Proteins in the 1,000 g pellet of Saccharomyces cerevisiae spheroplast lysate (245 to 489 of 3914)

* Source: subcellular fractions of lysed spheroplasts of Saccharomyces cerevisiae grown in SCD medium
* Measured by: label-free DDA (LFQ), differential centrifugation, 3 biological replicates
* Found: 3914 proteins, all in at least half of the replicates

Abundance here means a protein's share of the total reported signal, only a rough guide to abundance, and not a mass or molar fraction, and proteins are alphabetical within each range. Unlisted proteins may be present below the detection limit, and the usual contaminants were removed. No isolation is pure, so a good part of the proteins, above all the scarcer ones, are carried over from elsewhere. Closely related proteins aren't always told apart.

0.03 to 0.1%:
Gene name	Description
AAT2	Aspartate aminotransferase, cytoplasmic
ABP1	Actin-binding protein
ACO2	Homocitrate dehydratase, mitochondrial
ADO1	Adenosine kinase
AIM23	Altered inheritance of mitochondria protein 23, mitochondrial
AIM45	Probable electron transfer flavoprotein subunit alpha, mitochondrial
ALD4	Potassium-activated aldehyde dehydrogenase, mitochondrial
ALD6	Magnesium-activated aldehyde dehydrogenase, cytosolic
ALO1	D-arabinono-1,4-lactone oxidase
ALT1	Alanine aminotransferase, mitochondrial
ARG1	Argininosuccinate synthase
ARG7	Arginine biosynthesis bifunctional protein ArgJ, mitochondrial
ARP3	Actin-related protein 3
ATP15	ATP synthase subunit epsilon, mitochondrial
ATP17	ATP synthase subunit f, mitochondrial
ATP18	ATP synthase subunit J, mitochondrial
ATP20	ATP synthase subunit g, mitochondrial
BFR1	Nuclear segregation protein BFR1
BRX1	Ribosome biogenesis protein BRX1
CBR1	NADH-cytochrome b5 reductase 1
CCP1	Cytochrome c peroxidase, mitochondrial
CCW14	Covalently-linked cell wall protein 14
CDC10	Cell division control protein 10
CDC3	Cell division control protein 3
CDC33	Eukaryotic translation initiation factor 4E
CDC42	Cell division control protein 42
CDC48	Cell division control protein 48
CHO2	Phosphatidylethanolamine N-methyltransferase
CIR1	Probable electron transfer flavoprotein subunit beta
CMD1	Calmodulin
COF1	Cofilin
COX1	Cytochrome c oxidase subunit 1
COX12	Cytochrome c oxidase subunit 12, mitochondrial
COX13	Cytochrome c oxidase subunit 13, mitochondrial
COX2	Cytochrome c oxidase subunit 2
COX5A	Cytochrome c oxidase subunit 5A, mitochondrial
COX6	Cytochrome c oxidase subunit 6, mitochondrial
COX9	Cytochrome c oxidase subunit 9, mitochondrial
CYB5	Cytochrome b5
CYC1	Cytochrome c isoform 1
CYT1	Cytochrome c1, heme protein, mitochondrial
DFM1	DER1-like family member protein 1
DLD1	D-lactate dehydrogenase [cytochrome] 1, mitochondrial
DUG1	Cys-Gly metallodipeptidase DUG1
EHT1	Medium-chain fatty acid ethyl ester synthase/esterase 2
EIS1	Eisosome protein 1
ELO2	Fatty acid elongase 2
EMP24	Endosomal protein P24B
ERG25	C-4 methylsterol oxidase ERG25
ERG26	Sterol-4-alpha-carboxylate 3-dehydrogenase ERG26, decarboxylating
ERG27	3-keto-steroid reductase ERG27
ERG28	Ergosterol biosynthetic protein 28
ERG3	Delta(7)-sterol 5(6)-desaturase ERG3
ERG4	Delta(24(24(1)))-sterol reductase ERG4
ERG5	C-22 sterol desaturase ERG5
ERP1	Protein ERP1
ERP2	Protein ERP2
ERV14	ER-derived vesicles protein ERV14
ERV25	Endoplasmic reticulum vesicle protein 25
EXP1	ER export of PMA1 protein 1
FAA1	Long-chain-fatty-acid--CoA ligase 1
FAA4	Long-chain-fatty-acid--CoA ligase 4
FAS2	Fatty acid synthase subunit alpha
FPR2	Peptidyl-prolyl cis-trans isomerase FPR2
FPR3	Peptidyl-prolyl cis-trans isomerase
FSF1	Sideroflexin FSF1
FUM1	Fumarate hydratase, mitochondrial
FUR1	Uracil phosphoribosyltransferase
GAR1	H/ACA ribonucleoprotein complex subunit GAR1
GCV2	Glycine dehydrogenase (decarboxylating), mitochondrial
GCV3	Glycine cleavage system H protein, mitochondrial
GDH1	NADP-specific glutamate dehydrogenase 1
GET3	ATPase GET3
GIS2	Zinc finger protein GIS2
GND1	6-phosphogluconate dehydrogenase, decarboxylating 1
GRX2	Glutaredoxin-2
GRX5	Monothiol glutaredoxin-5, mitochondrial
GSF2	Glucose-signaling factor 2
GSP1	GTP-binding nuclear protein GSP1/CNR1
GUS1	Glutamate--tRNA ligase, cytoplasmic
GVP36	Protein GVP36
HEM15	Ferrochelatase, mitochondrial
HGH1	Protein HGH1
HHO1	Histone H1
HMG1	3-hydroxy-3-methylglutaryl-coenzyme A reductase 1
HMO1	High mobility group protein 1
HOM2	Aspartate-semialdehyde dehydrogenase
HOM6	Homoserine dehydrogenase
HSP78	Heat shock protein 78, mitochondrial
HXK2	Hexokinase-2
HXT3	Low-affinity glucose transporter HXT3
IFA38	Very-long-chain 3-oxoacyl-CoA reductase
IMD4	Inosine-5'-monophosphate dehydrogenase 4
IME4	N(6)-adenosine-methyltransferase IME4
INH1	F(1)-ATPase inhibitor IF(1), mitochondrial
IPP1	Inorganic pyrophosphatase
IRC20	Uncharacterized ATP-dependent helicase IRC20
ISD11	Protein ISD11
KAP95	Importin subunit beta-1
KGD1	2-oxoglutarate dehydrogenase, mitochondrial
KGD2	Dihydrolipoyllysine-residue succinyltransferase component of 2-oxoglutarate dehydrogenase complex, mitochondrial
KRS1	Lysine--tRNA ligase, cytoplasmic
LCB1	Serine palmitoyltransferase 1
LSC1	Succinate--CoA ligase [ADP-forming] subunit alpha, mitochondrial
LSC2	Succinate--CoA ligase [ADP-forming] subunit beta, mitochondrial
LYS1	Saccharopine dehydrogenase [NAD(+), L-lysine-forming]
LYS4	Homoaconitase, mitochondrial
MAK21	Ribosome biogenesis protein MAK21
MAM33	Mitochondrial acidic protein MAM33
MBF1	Multiprotein-bridging factor 1
MCR1	NADH-cytochrome b5 reductase 2
MDH3	Malate dehydrogenase, peroxisomal
MDM38	Mitochondrial distribution and morphology protein 38
MET6	5-methyltetrahydropteroyltriglutamate--homocysteine methyltransferase
MGM101	Mitochondrial genome maintenance protein MGM101
MLC1	Myosin light chain 1
MNP1	Large ribosomal subunit protein bL12m
MRF1	Peptide chain release factor 1, mitochondrial
MRPL17	Large ribosomal subunit protein mL46
MSS116	ATP-dependent RNA helicase MSS116, mitochondrial
NCE102	Non-classical export protein 2
NCL1	Multisite-specific tRNA:(cytosine-C(5))-methyltransferase
NCP1	NADPH--cytochrome P450 reductase
NFS1	Cysteine desulfurase, mitochondrial
NHP2	H/ACA ribonucleoprotein complex subunit NHP2
NPL3	Serine/arginine (SR)-type shuttling mRNA binding protein NPL3
NSP1	Nucleoporin NSP1
NSR1	Nuclear localization sequence-binding protein
NUM1	Nuclear migration protein NUM1
OAC1	Mitochondrial oxaloacetate transport protein
ODC2	Mitochondrial 2-oxodicarboxylate carrier 2
OLA1	Obg-like ATPase 1
OLE1	Acyl-CoA desaturase 1
OST1	Dolichyl-diphosphooligosaccharide--protein glycosyltransferase subunit 1
PDX1	Pyruvate dehydrogenase complex protein X component, mitochondrial
PEP4	Saccharopepsin
PET10	Protein PET10
PEX25	Peroxisomal membrane protein PEX25
PFK1	ATP-dependent 6-phosphofructokinase subunit alpha
PFK2	ATP-dependent 6-phosphofructokinase subunit beta
PGA2	Processing of GAS1 and ALP protein 2
PHB1	Prohibitin-1
PHB2	Prohibitin-2
PMT1	Dolichyl-phosphate-mannose--protein mannosyltransferase 1
PMT4	Dolichyl-phosphate-mannose--protein mannosyltransferase 4
PRI1	DNA primase small subunit
PSA1	Mannose-1-phosphate guanyltransferase
PUB1	Nuclear and cytoplasmic polyadenylated RNA-binding protein PUB1
PUT2	Delta-1-pyrroline-5-carboxylate dehydrogenase, mitochondrial
QCR10	Cytochrome b-c1 complex subunit 10, mitochondrial
QCR6	Cytochrome b-c1 complex subunit 6, mitochondrial
QCR8	Cytochrome b-c1 complex subunit 8, mitochondrial
RAS2	Ras-like protein 2
RBG1	Ribosome-interacting GTPase 1
RCF2	Respiratory supercomplex factor 2, mitochondrial
RDL2	Thiosulfate sulfurtransferase RDL2, mitochondrial
REE1	Regulation of enolase protein 1
RFT1	Man(5)GlcNAc(2)-PP-dolichol translocation protein RFT1
RHO5	GTP-binding protein RHO5
RIP1	Cytochrome b-c1 complex subunit Rieske, mitochondrial
RLI1	Translation initiation factor RLI1
RNQ1	[PIN+] prion protein RNQ1
RPL21B	Large ribosomal subunit protein eL21B
RPL24A	Large ribosomal subunit protein eL24A
RPL29	Large ribosomal subunit protein eL29
RPL37A	Large ribosomal subunit protein eL37A
RPL37B	Large ribosomal subunit protein eL37B
RPL8A	Large ribosomal subunit protein eL8A
RPO26	DNA-directed RNA polymerases I, II, and III subunit RPABC2
RPO41	DNA-directed RNA polymerase, mitochondrial
RPS21A	Small ribosomal subunit protein eS21A
RRP5	rRNA biogenesis protein RRP5
SAC1	Phosphatidylinositol-3-phosphatase SAC1
SAM1	S-adenosylmethionine synthase 1
SAM2	S-adenosylmethionine synthase 2
SAR1	Small COPII coat GTPase SAR1
SBH1	Protein transport protein SBH1
SBH2	Protein transport protein SBH2
SCM4	Protein SCM4
SCP160	Protein SCP160
SDH1	Succinate dehydrogenase [ubiquinone] flavoprotein subunit, mitochondrial
SEC13	Protein transport protein SEC13
SEC23	Protein transport protein SEC23
SEC4	Ras-related protein SEC4
SEC53	Phosphomannomutase
SEC63	Protein translocation protein SEC63
SEC66	Translocation protein SEC66
SES1	Serine--tRNA ligase, cytoplasmic
SHM2	Serine hydroxymethyltransferase, cytosolic
SHR3	Secretory component protein SHR3
SIS1	Protein SIS1
SOD1	Superoxide dismutase [Cu-Zn]
SOD2	Superoxide dismutase [Mn], mitochondrial
SPF1	Endoplasmic reticulum transmembrane helix translocase
SRP21	Signal recognition particle subunit SRP21
SSD1	Protein SSD1
SSH1	Sec sixty-one protein homolog
SSM4	ERAD-associated E3 ubiquitin-protein ligase DOA10
SSN3	Meiotic mRNA stability protein kinase SSN3
SSO2	Protein SSO2
SSZ1	Ribosome-associated complex subunit SSZ1
STE24	CAAX prenyl protease 1
STI1	Heat shock protein STI1
SUA5	Threonylcarbamoyl-AMP synthase
SUI1	Eukaryotic translation initiation factor eIF-1
TAL1	Transaldolase
TCB3	Tricalbin-3
TCP1	T-complex protein 1 subunit alpha
TIF3	Eukaryotic translation initiation factor 4B
TIF34	Eukaryotic translation initiation factor 3 subunit I
TIF4631	Eukaryotic initiation factor 4F subunit p150
TIF6	Eukaryotic translation initiation factor 6
TIM10	Mitochondrial import inner membrane translocase subunit TIM10
TIM44	Mitochondrial import inner membrane translocase subunit TIM44
TIM50	Mitochondrial import inner membrane translocase subunit TIM50
TIM8	Mitochondrial import inner membrane translocase subunit TIM8
TKL1	Transketolase 1
TRA1	SAGA complex/NuA4 acetyltransferase complex subunit TRA1
TRX1	Thioredoxin-1
TSA1	Peroxiredoxin TSA1
TY1A-PL/TY1A-LR2/TY1A-ER1/…	Transposon Ty1-PL Gag polyprotein
TY2B-C	Transposon Ty2-C Gag-Pol polyprotein
UTP20	U3 small nucleolar RNA-associated protein 20
UTP4	U3 small nucleolar RNA-associated protein 4
UTP9	U3 small nucleolar RNA-associated protein 9
UTR2	Congo red hypersensitive protein 2
VAS1	Valine--tRNA ligase, mitochondrial
VMA3	V-type proton ATPase subunit c
VMA6	V-type proton ATPase subunit d
VMA7	V-type proton ATPase subunit F
VPS1	Vacuolar protein sorting-associated protein 1
WBP1	Dolichyl-diphosphooligosaccharide--protein glycosyltransferase subunit WBP1
YCK2	Casein kinase I homolog 2
YCP4	Flavoprotein-like protein YCP4
YLH47	LETM1 domain-containing protein YLH47, mitochondrial
YMC1	Mitochondrial glycine transporter YMC1
YML6	Large ribosomal subunit protein uL4m
YNR021W	UPF0674 endoplasmic reticulum membrane protein YNR021W
YPR010C-A	UPF0495 protein YPR010C-A
YPT1	GTP-binding protein YPT1
YPT31	GTP-binding protein YPT31/YPT8
YPT32	GTP-binding protein YPT32/YPT11
YPT7	Ypt/Rab-type GTPase YPT7
YRA1	RNA annealing protein YRA1
ZUO1	Zuotin